Title: Suco – SUN domain-containing ossification factor, Mus musculus

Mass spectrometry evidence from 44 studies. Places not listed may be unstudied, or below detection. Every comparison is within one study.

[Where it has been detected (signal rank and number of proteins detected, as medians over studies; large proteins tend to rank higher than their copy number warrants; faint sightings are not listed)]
* kidney tubules: rank 1700 of 6600 (1 study)
* tenocytes: rank 2300 of 6200 (1 study)
* cortical GFP-negative cells: rank 2200 of 4700 (1 study)
* Neuro-2a cells: rank 2800 of 7200 (2 studies, 1900 to 3700)
* MII oocytes: rank 2400 of 5200 (2 studies, 2200 to 2500)
* pancreatic islets: rank 3600 of 8500 (2 studies, 2900 to 4200)
* round spermatids: rank 3300 of 6100 (2 studies, 3100 to 3500)
* testis: rank 3900 of 8400 (5 studies, 3100 to 5800)
* NSC-34 cells: rank 3600 of 6300 (1 study)
* embryonic fibroblasts: rank 4400 of 9000 (1 study)
* spermatocytes: rank 4100 of 7000 (1 study)
* embryonic stem cells: rank 4200 of 7200 (1 study)
* hippocampus: rank 4600 of 8400 (1 study)
* LM3 cells: rank 3800 of 5800 (1 study)
* MIN6 cells: rank 4600 of 8300 (1 study)
* E0771 cells: rank 3900 of 6000 (1 study)
* cortical neurons: rank 4700 of 8600 (1 study)
* lung fibroblasts: rank 4300 of 7100 (1 study)
* colon epithelium (Mus musculus with Citrobacter rodentium): rank 4100 of 6300 (1 study)
* podocytes: rank 4700 of 7400 (1 study)
* colon epithelial cells: rank 5000 of 7700 (1 study)
* posterior presomitic mesoderm: rank 5100 of 7800 (1 study)
* kidney: rank 6000 of 11000 (1 study)
* brain: rank 6300 of 9700 (2 studies, 5900 to 6600)
* cerebral cortex: rank 6000 of 8600 (1 study)
* liver: rank 6700 of 11000 (1 study)

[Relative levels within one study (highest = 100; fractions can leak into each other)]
* MII oocytes 100, late 1-cell embryo 90, blastocyst 41, late 2-cell embryo 39, down to 4-cell embryo 26
* fractions of 4T1 cells: motile vesicles 100, blebbisomes 28, 2800 g pellet 23, large extracellular vesicles 10

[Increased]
* mouse Hepa1-6 hepatoma cells | 6-AN/Cys@ZIF-8 (24 h) vs untreated | 1.5x (n=4)
* kidney of adult male C57BL/6 mice | sepsis-associated acute kidney injury vs sepsis without kidney injury, both 24 h after LPS | 1.5x (n=6)
* livers of adult female mice after 24 h fasting | hepatocyte Tsc1 knockout with RagA GTP vs wild type | 1.3x (n=4)
* MutuDC dendritic cell line from mouse | CpG vs mock | 4.3x (n=3)
* sorted male germ cells from mouse testis | zygotene vs leptotene spermatocytes | 1.8x (n=3)

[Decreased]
* cultured early preimplantation embryos of mice | cycloheximide (12 h) vs untreated (12 h) | quantified only in Control 12 h (n=2)
* cultured mouse keratinocytes co-cultured with dermal fibroblasts | Foxn1 overexpression vs GFP control, both in normoxia | 2x
* mouse oocytes and preimplantation embryos | late 2-cell embryo vs late 1-cell embryo | 2.3x (n=3)
* quiescent primary lung fibroblasts from mice, grown to confluence in culture | 32 °C vs 37 °C, both in 350 mOsm/l medium | 1.4x (n=2)
* allograft tumors of mouse melanoma cells grown in C57BL/6 mice | Ndufs4 knockout vs non-targeting control | 1.6x (n=4)
* sorted male germ cells from mouse testis | round spermatids vs late diplotene spermatocytes | 1.7x (n=3)
* sciatic nerve of C57BL/6J mice | 14-week-old vs 4-week-old females | quantified only in female 4 wk (n=3)
* testes of adult mice | Mov10l1 conditional knockout vs littermate control | 1.8x (n=5)

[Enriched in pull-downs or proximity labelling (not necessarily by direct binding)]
* TurboID streptavidin pull-downs from mouse embryonic fibroblast cells | TurboID pull-down vs general negative control | 8.2x (n=5)
* streptavidin pull-downs from mouse MuTuDC dendritic cells expressing TurboID-IRAP | biotin added vs no biotin, after yeast cell uptake | quantified only in with biotin (n=4)

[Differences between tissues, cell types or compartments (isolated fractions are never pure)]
* extracellular vesicles from mouse 4T1 breast cancer cells | MoVes vs large EVs | 8.4x higher (n=3)
* Mus musculus | GFP-positive interneurons vs GFP-negative cells, both sham | quantified only in GFP- sham (n=6)

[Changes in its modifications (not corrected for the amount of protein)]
* S1077 phosphorylation (Q8C341): mouse NMuMG mammary epithelial cells stably expressing the indicated construct | Fgfr2 lacking exon 18 overexpression vs GFP | 2.7x higher (n=4)
* S1077 phosphorylation (Q8C341): mouse NMuMG mammary epithelial cells stably expressing the indicated construct | Fgfr2 lacking exon 18 vs full-length Fgfr2 | 1.8x higher (n=4)
* S1222 phosphorylation (Q8C341): cortex of 4-6 week-old mice | TrkC D240A;D242A knock-in vs wild type | 1.5x lower (n=4)
* S1222+S1225 phosphorylation (Q8C341): cortex of 4-6 week-old mice | TrkC D240A;D242A knock-in vs wild type | 1.3x higher (n=4)